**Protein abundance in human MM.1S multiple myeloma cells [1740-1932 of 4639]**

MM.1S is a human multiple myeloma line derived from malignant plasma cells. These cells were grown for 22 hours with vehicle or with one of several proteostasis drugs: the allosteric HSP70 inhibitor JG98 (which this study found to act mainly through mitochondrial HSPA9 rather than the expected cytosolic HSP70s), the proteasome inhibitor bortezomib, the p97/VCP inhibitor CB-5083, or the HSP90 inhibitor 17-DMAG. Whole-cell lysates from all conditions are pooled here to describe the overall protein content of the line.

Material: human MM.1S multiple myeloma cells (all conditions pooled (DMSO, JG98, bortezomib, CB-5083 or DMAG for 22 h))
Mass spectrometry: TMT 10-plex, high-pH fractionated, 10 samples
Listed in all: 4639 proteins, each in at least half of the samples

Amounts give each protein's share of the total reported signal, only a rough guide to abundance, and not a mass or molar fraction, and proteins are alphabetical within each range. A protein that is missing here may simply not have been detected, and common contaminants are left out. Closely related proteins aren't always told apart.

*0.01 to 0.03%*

| Gene | Protein |
| --- | --- |
| AATF | Protein AATF |
| ACBD3 | Golgi resident protein GCP60 |
| ACOT13 | Acyl-coenzyme A thioesterase 13 |
| ADH5 | Alcohol dehydrogenase class-3 |
| AMPD2 | AMP deaminase 2 |
| APIP | Methylthioribulose-1-phosphate dehydratase |
| ARF5 | ADP-ribosylation factor 5 |
| ARFGAP1 | ADP-ribosylation factor GTPase-activating protein 1 |
| ARGLU1 | Arginine and glutamate-rich protein 1 |
| ARL8B | ADP-ribosylation factor-like protein 8B |
| ASH2L | Set1/Ash2 histone methyltransferase complex subunit ASH2 |
| ATAD1 | Outer mitochondrial transmembrane helix translocase |
| ATP5MF | ATP synthase F(0) complex subunit f, mitochondrial |
| ATP6V1D | V-type proton ATPase subunit D |
| B4GALT3 | Beta-1,4-galactosyltransferase 3 |
| BLVRA | Biliverdin reductase A |
| BOLA3 | BolA-like protein 3 |
| C12orf57 | Protein C10 |
| CASP1 | Caspase-1 |
| CBX1 | Chromobox protein homolog 1 |
| CDK5 | Cyclin-dependent kinase 5 |
| CFAP20 | Cilia- and flagella-associated protein 20 |
| CHTOP | Chromatin target of PRMT1 protein |
| CPSF1 | Cleavage and polyadenylation specificity factor subunit 1 |
| CUL3 | Cullin-3 |
| CWC22 | Pre-mRNA-splicing factor CWC22 homolog |
| DDI2 | Protein DDI1 homolog 2 |
| DDRGK1 | DDRGK domain-containing protein 1 |
| DEF6 | Differentially expressed in FDCP 6 homolog |
| DHX29 | ATP-dependent RNA helicase DHX29 |
| DNPEP | Aspartyl aminopeptidase |
| DOCK8 | Dedicator of cytokinesis protein 8 |
| ECI1 | Enoyl-CoA delta isomerase 1, mitochondrial |
| EFL1 | Elongation factor-like GTPase 1 |
| EIF1 | Eukaryotic translation initiation factor 1 |
| ELL | RNA polymerase II elongation factor ELL |
| ERLEC1 | Endoplasmic reticulum lectin 1 |
| EXOSC6 | Exosome complex component MTR3 |
| EXOSC8 | Exosome complex component RRP43 |
| FAM114A2 | Protein FAM114A2 |
| FAS | Tumor necrosis factor receptor superfamily member 6 |
| FDX1 | Adrenodoxin, mitochondrial |
| FHL1 | Four and a half LIM domains protein 1 |
| FIP1L1 | Pre-mRNA 3'-end-processing factor FIP1 |
| FLAD1 | FAD synthase |
| FNBP4 | Formin-binding protein 4 |
| GADD45GIP1 | Large ribosomal subunit protein mL64 |
| GALK1 | Galactokinase |
| GAMT | Guanidinoacetate N-methyltransferase |
| GAS2 | Growth arrest-specific protein 2 |
| GGA2 | ADP-ribosylation factor-binding protein GGA2 |
| GLA | Alpha-galactosidase A |
| GLRX | Glutaredoxin-1 |
| GLYR1 | Cytokine-like nuclear factor N-PAC |
| GNG5 | Guanine nucleotide-binding protein G(I)/G(S)/G(O) subunit gamma-5 |
| GOLGA3 | Golgin subfamily A member 3 |
| GORASP2 | Golgi reassembly-stacking protein 2 |
| GPR108 | Protein GPR108 |
| GYS1 | Glycogen [starch] synthase, muscle |
| HGS | Hepatocyte growth factor-regulated tyrosine kinase substrate |
| HINT2 | Adenosine 5'-monophosphoramidase HINT2 |
| HLA-B | HLA class I histocompatibility antigen, B alpha chain |
| HMBS | Porphobilinogen deaminase |
| HMCES | Abasic site processing protein HMCES |
| HPCAL1/HPCA | Hippocalcin-like protein 1 |
| ICAM3 | Intercellular adhesion molecule 3 |
| ILK | Scaffold protein ILK |
| KDM1A | Lysine-specific histone demethylase 1A |
| KIF11 | Kinesin-like protein KIF11 |
| KIF4A | Chromosome-associated kinesin KIF4A |
| KRR1 | KRR1 small subunit processome component homolog |
| LACTB | Serine beta-lactamase-like protein LACTB, mitochondrial |
| LRPAP1 | Alpha-2-macroglobulin receptor-associated protein |
| MAP2K3 | Dual specificity mitogen-activated protein kinase kinase 3 |
| MAPRE2 | Microtubule-associated protein RP/EB family member 2 |
| MPST | 3-mercaptopyruvate sulfurtransferase |
| MRPL19 | Large ribosomal subunit protein bL19m |
| MRPL41 | Large ribosomal subunit protein mL41 |
| MRPL49 | Large ribosomal subunit protein mL49 |
| MRPL50 | Large ribosomal subunit protein mL50 |
| MRPL9 | Large ribosomal subunit protein bL9m |
| MRPS16 | Small ribosomal subunit protein bS16m |
| MRPS18A | Large ribosomal subunit protein mL66 |
| MRPS26 | Small ribosomal subunit protein mS26 |
| MRPS27 | Small ribosomal subunit protein mS27 |
| MTX1 | Metaxin-1 |
| MYL1/MYL3 | Myosin light chain 1/3, skeletal muscle isoform |
| MYO5A | Unconventional myosin-Va |
| NAE1 | NEDD8-activating enzyme E1 regulatory subunit |
| NCBP1 | Nuclear cap-binding protein subunit 1 |
| NDC80 | Kinetochore protein NDC80 homolog |
| NDRG3 | Protein NDRG3 |
| NDUFAF3 | NADH dehydrogenase [ubiquinone] 1 alpha subcomplex assembly factor 3 |
| NDUFS7 | NADH dehydrogenase [ubiquinone] iron-sulfur protein 7, mitochondrial |
| NECAP2 | Adaptin ear-binding coat-associated protein 2 |
| NELFA | Negative elongation factor A |
| NFKB1 | Nuclear factor NF-kappa-B p105 subunit |
| NIBAN1 | Protein Niban 1 |
| NMNAT1 | Nicotinamide/nicotinic acid mononucleotide adenylyltransferase 1 |
| NOL8 | Nucleolar protein 8 |
| NPM3 | Nucleoplasmin-3 |
| NRDC | Nardilysin |
| NTPCR | Cancer-related nucleoside-triphosphatase |
| NUP205 | Nuclear pore complex protein Nup205 |
| NUP35 | Nucleoporin NUP35 |
| OAT | Ornithine aminotransferase, mitochondrial |
| OSBPL8 | Oxysterol-binding protein-related protein 8 |
| PAFAH1B3 | Platelet-activating factor acetylhydrolase IB subunit alpha1 |
| PALD1 | Paladin |
| PBK | Lymphokine-activated killer T-cell-originated protein kinase |
| PCCB | Propionyl-CoA carboxylase beta chain, mitochondrial |
| PDCD4 | Programmed cell death protein 4 |
| PDE12 | 2',5'-phosphodiesterase 12 |
| PHPT1 | 14 kDa phosphohistidine phosphatase |
| PIGK | GPI-anchor transamidase |
| PLA2G4A | Cytosolic phospholipase A2 |
| PLIN3 | Perilipin-3 |
| PM20D2 | Xaa-Arg dipeptidase |
| PNPO | Pyridoxine-5'-phosphate oxidase |
| POLA1 | DNA polymerase alpha catalytic subunit |
| POLD2 | DNA polymerase delta subunit 2 |
| POLDIP2 | Polymerase delta-interacting protein 2 |
| POLR3A | DNA-directed RNA polymerase III subunit RPC1 |
| PPM1A | Protein phosphatase 1A |
| PPP1R8 | Nuclear inhibitor of protein phosphatase 1 |
| PRKAR2A | cAMP-dependent protein kinase type II-alpha regulatory subunit |
| PRKD3 | Serine/threonine-protein kinase D3 |
| PRPSAP2 | Phosphoribosyl pyrophosphate synthase-associated protein 2 |
| PSMB10 | Proteasome subunit beta type-10 |
| PSTPIP2 | Proline-serine-threonine phosphatase-interacting protein 2 |
| PTPN11 | Tyrosine-protein phosphatase non-receptor type 11 |
| RAB5C | Ras-related protein Rab-5C |
| RAB6A | Ras-related protein Rab-6A |
| RABGAP1 | Rab GTPase-activating protein 1 |
| RANBP3 | Ran-binding protein 3 |
| RBBP6 | E3 ubiquitin-protein ligase RBBP6 |
| RBM33 | RNA-binding protein 33 |
| RELA | Transcription factor p65 |
| RFC3 | Replication factor C subunit 3 |
| RIC8A | Chaperone Ric-8A |
| RIOX2 | Ribosomal oxygenase 2 |
| RPA2 | Replication protein A 32 kDa subunit |
| RPLP1 | Large ribosomal subunit protein P1 |
| RSRC2 | Arginine/serine-rich coiled-coil protein 2 |
| SCO1 | Protein SCO1 homolog, mitochondrial |
| SEC24A | Protein transport protein Sec24A |
| SEC61A1/SEC61A2 | Protein transport protein Sec61 subunit alpha isoform 1 |
| SEC63 | Translocation protein SEC63 homolog |
| SFXN2 | Sideroflexin-2 |
| SH3BGRL3 | SH3 domain-binding glutamic acid-rich-like protein 3 |
| SH3GLB1 | Endophilin-B1 |
| SHC1 | SHC-transforming protein 1 |
| SHTN1 | Shootin-1 |
| SLC25A10 | Mitochondrial dicarboxylate carrier |
| SLC25A22 | Mitochondrial glutamate carrier 1 |
| SMARCB1 | SWI/SNF-related matrix-associated actin-dependent regulator of chromatin subfamily B member 1 |
| SMARCE1 | SWI/SNF-related matrix-associated actin-dependent regulator of chromatin subfamily E member 1 |
| SNAP29 | Synaptosomal-associated protein 29 |
| SORD | Sorbitol dehydrogenase |
| STAMBP | STAM-binding protein |
| SURF1 | Surfeit locus protein 1 |
| SYNE3 | Nesprin-3 |
| TACO1 | Translational activator of cytochrome c oxidase 1 |
| THOC2 | THO complex subunit 2 |
| THOC3 | THO complex subunit 3 |
| TIA1 | Cytotoxic granule associated RNA binding protein TIA1 |
| TMED2 | Transmembrane emp24 domain-containing protein 2 |
| TMED4 | Transmembrane emp24 domain-containing protein 4 |
| TMED9 | Transmembrane emp24 domain-containing protein 9 |
| TMEM214 | Transmembrane protein 214 |
| TRIP10 | Cdc42-interacting protein 4 |
| TRIP13 | Pachytene checkpoint protein 2 homolog |
| TSG101 | Tumor susceptibility gene 101 protein |
| TWF2 | Twinfilin-2 |
| TXLNG | Gamma-taxilin |
| UBE2K | Ubiquitin-conjugating enzyme E2 K |
| UBE3A | Ubiquitin-protein ligase E3A |
| UBL5 | Ubiquitin-like protein 5 |
| UBXN1 | UBX domain-containing protein 1 |
| UHRF1 | E3 ubiquitin-protein ligase UHRF1 |
| UHRF2 | E3 ubiquitin-protein ligase UHRF2 |
| UMPS | Uridine 5'-monophosphate synthase |
| UTP4 | U3 small nucleolar RNA-associated protein 4 homolog |
| VAC14 | Protein VAC14 homolog |
| VAMP8 | Vesicle-associated membrane protein 8 |
| VWA8 | von Willebrand factor A domain-containing protein 8 |
| WAPL | Wings apart-like protein homolog |
| WASH3P/WASH2P/WASHC1 | Putative WAS protein family homolog 3 |
| WDR3 | WD repeat-containing protein 3 |
| WDR33 | pre-mRNA 3' end processing protein WDR33 |
| XRN1 | 5'-3' exoribonuclease 1 |
| YY1 | Transcriptional repressor protein YY1 |
| ZNF512 | Zinc finger protein 512 |